**SLAMF6 (SLAM family member 6), Homo sapiens**

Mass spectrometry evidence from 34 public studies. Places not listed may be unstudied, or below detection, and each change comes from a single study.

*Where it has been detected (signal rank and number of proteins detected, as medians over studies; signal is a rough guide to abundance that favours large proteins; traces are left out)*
- CD4+ T cells [rank 2200 of 7700 (1 study)]
- CD8+ T cell clones [rank 1400 of 2800 (1 study)]
- CD8+ CAR-T cells [rank 2100 of 6400 (1 study)]
- T cells [rank 1900 of 4400 (2 studies, 1600 to 2300)]
- CD4+ CAR-T cells [rank 2200 of 5100 (1 study)]
- chronic lymphocytic leukemia cells [rank 2000 of 3400 (2 studies, 1900 to 2100)]
- MEG-01 cells [rank 3400 of 7300 (2 studies, 2000 to 4900)]
- peripheral blood mononuclear cells [rank 3300 of 5900 (2 studies, 2800 to 3700)]
- Ramos cells [rank 3500 of 6600 (3 studies, 2200 to 3700)]
- HMy2.C1R cells [rank 4100 of 7700 (1 study)]
- memory T cells [rank 3600 of 5500 (1 study)]
- OCI-Ly1 cells [rank 4400 of 7900 (1 study)]
- Jurkat cells [rank 4500 of 7500 (3 studies, 3800 to 5200)]

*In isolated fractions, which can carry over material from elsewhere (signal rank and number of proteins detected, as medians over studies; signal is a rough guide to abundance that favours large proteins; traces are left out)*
- ARH-77 cells, cell surface [rank 50 of 2500 (1 study)]
- B cells, cell surface [rank 37 of 380 (1 study)]
- BJAB cells, cell surface [rank 65 of 940 (1 study)]
- CD4+ T cells, cell surface [rank 46 of 420 (1 study)]
- B cells, cell surface (Homo sapiens with Human gammaherpesvirus 4) [rank 60 of 410 (1 study)]
- MM.1S cells, cell surface [rank 160 of 2900 (1 study)]
- EBV B lymphoblastoid cells, cell surface [rank 170 of 2700 (1 study)]
- P493-6 cells, membranes [rank 210 of 2700 (1 study)]
- myeloma plasma cells, cell surface [rank 420 of 2000 (1 study)]
- Jurkat cells, extracellular vesicles [rank 690 of 4100 (2 studies, 480 to 900)]
- plasma cells, cell surface [rank 750 of 3500 (1 study)]

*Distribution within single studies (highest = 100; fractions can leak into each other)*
- EBV B lymphoblastoid cells cell surface 100, KOPN-8 cells cell surface 10, BEL-1 cells cell surface 9, BV-173 cells cell surface 3, down to SEM cells cell surface 3
- TALL-104 cells 100, COG-LL-356h cells 75, P12-ICHIKAWA cells 64, COG-LL-317 cells 64, down to NALM-6 cells 8

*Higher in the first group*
- 96 h after BCR stimulation vs before stimulation [primary chronic lymphocytic leukemia B cells from peripheral blood of patients, cultured ex vivo]: 1.7× (n=6)
- activation for 18 h vs unstimulated [human Jurkat T cells]: 2.1× (n=3)

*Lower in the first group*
- EBV infection (2 days) vs uninfected [primary B cells isolated from human peripheral blood and cultured]: 1.7× (n=3)
- EBV infection (4 days) vs uninfected [primary B cells isolated from human peripheral blood and cultured]: 1.6× (n=3)
- EBV infection (7 days) vs uninfected [primary B cells isolated from human peripheral blood and cultured]: 1.6× (n=3)
- EBV infection (14 days) vs uninfected [primary B cells isolated from human peripheral blood and cultured]: 1.6× (n=3)
- EBV infection (28 days) vs uninfected [primary B cells isolated from human peripheral blood and cultured]: 1.5× (n=3)
- imatinib-resistant ImR vs parental K562, both drug-free [human K562 chronic myeloid leukemia cells and their imatinib-resistant derivative ImR]: 2.4× (n=4)
- stimulation (anti-CD3/CD28, IL-12, IL-18, 18 h) vs IL-2 only [IL-2 expanded human MAIT cells isolated from blood and cultured]: 1.8× (n=4)

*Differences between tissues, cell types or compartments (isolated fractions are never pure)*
- membrane/organelle fraction vs cytosol, resting cells [Homo sapiens CD4+ T cells]: 1.7× higher (n=3)
- 30,000 g pellet vs 10,000 g pellet [extracellular vesicles from conditioned medium of human Jurkat cells]: 1.7× higher (n=3)
- 100,000 g pellet vs 10,000 g pellet [extracellular vesicles from conditioned medium of human Jurkat cells]: 2.3× higher (n=3)
- RS4;11 B-ALL cells vs EBV B lymphoblastoid cells [Homo sapiens cell surface]: quantified only in EBV B cells (n=3)

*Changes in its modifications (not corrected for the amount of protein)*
- Y274 tyrosine phosphorylation (Q96DU3): 3-IB-PP1 (15 min) vs DMSO [human TMD8 B-cell lymphoma cells expressing analog-sensitive CSK-T266G]: 8.8× higher (n=2)
- Y274 tyrosine phosphorylation (Q96DU3): 3-IB-PP1 (120 min) vs DMSO [human TMD8 B-cell lymphoma cells expressing analog-sensitive CSK-T266G]: 8.7× higher (n=2)
- Y285 tyrosine phosphorylation (Q96DU3): CSK inhibitor (15 min) vs DMSO [human HBL1 B-cell lymphoma cells]: 1.8× higher (n=3)
- Y285 tyrosine phosphorylation (Q96DU3): 3-IB-PP1 (15 min) vs DMSO [human TMD8 B-cell lymphoma cells expressing analog-sensitive CSK-T266G]: 2.1× higher (n=2)
- Y285 tyrosine phosphorylation (Q96DU3): 3-IB-PP1 (120 min) vs DMSO [human TMD8 B-cell lymphoma cells expressing analog-sensitive CSK-T266G]: 2.3× higher (n=2)
- Y309 tyrosine phosphorylation (Q96DU3): CSK inhibitor (15 min) vs DMSO [human HBL1 B-cell lymphoma cells]: 1.6× higher (n=3)
- Y309 phosphorylation (Q96DU3): activation for 18 h vs unstimulated [human Jurkat T cells]: 1.7× higher (n=3)
- Y309 phosphorylation (Q96DU3): imatinib-resistant ImR vs parental K562, both drug-free [human K562 chronic myeloid leukemia cells and their imatinib-resistant derivative ImR]: 2.4× lower (n=4)
- Y309 tyrosine phosphorylation (Q96DU3): 3-IB-PP1 (15 min) vs DMSO [human TMD8 B-cell lymphoma cells expressing analog-sensitive CSK-T266G]: 1.8× higher (n=2)
- Y309 tyrosine phosphorylation (Q96DU3): 3-IB-PP1 (120 min) vs DMSO [human TMD8 B-cell lymphoma cells expressing analog-sensitive CSK-T266G]: 2× higher (n=2)
- Y309 tyrosine phosphorylation (Q96DU3): CSK inhibitor (15 min) vs DMSO [human TMD8 B-cell lymphoma cells]: 1.7× higher (n=3)